## Il18 – Interleukin-18, Rattus norvegicus

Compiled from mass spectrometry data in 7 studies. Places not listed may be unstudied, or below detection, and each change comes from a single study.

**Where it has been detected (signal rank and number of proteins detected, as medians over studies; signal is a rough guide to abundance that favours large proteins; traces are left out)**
  PC12 cells: no. 820 of 1900 (1 study)
  NR8383 cells: no. 1700 of 6000 (1 study)
  cultured neuronal cells: no. 2200 of 6300 (1 study)
  spleen: no. 1600 of 2600 (1 study)
  neurointermediate lobe of pituitary: no. 4400 of 7000 (1 study)

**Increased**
  24 h after oleic acid vs before treatment [lung tissue of rats]: 1.8x (n=3)

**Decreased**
  iE-DAP with CDX vs iE-DAP alone [rat alveolar macrophage NR8383 cells]: 1.6x (n=4)

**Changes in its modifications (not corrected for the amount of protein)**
  S50 phosphorylation (P97636): tacrolimus vs DMSO/PEG vehicle [kidney of Wistar rats]: 1.4x lower (n=5)